hpx – Hemopexin, Danio rerio [Q6PHG2]

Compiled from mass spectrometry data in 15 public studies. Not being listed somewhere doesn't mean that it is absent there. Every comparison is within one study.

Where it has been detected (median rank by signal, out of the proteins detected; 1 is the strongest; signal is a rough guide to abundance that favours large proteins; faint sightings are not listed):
atrium; #52 of 5300 (1 study)
sperm; #58 of 4700 (1 study)
testis; #45 of 1100 (1 study)
heart; #50 of 1200 (1 study)
gastrointestinal tract; #68 of 1700 (1 study)
medulla oblongata; #40 of 580 (1 study)
ventricle; #140 of 5000 (1 study)
telencephalon; #63 of 700 (1 study)
eye; #100 of 1700 (2 studies, 65 to 140)
heart atrium; #77 of 830 (1 study)
brain; #80 of 800 (1 study)
tectum and habenula; #100 of 720 (1 study)
heart ventricle; #250 of 440 (1 study)
liver; #660 of 3000 (2 studies, 74 to 1300)
retina; #560 of 1300 (1 study)
embryo; #1200 of 3800 (1 study)

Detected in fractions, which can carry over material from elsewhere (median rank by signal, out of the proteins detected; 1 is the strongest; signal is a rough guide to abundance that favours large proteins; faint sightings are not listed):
skeletal muscle, mitochondria; #230 of 1100 (1 study)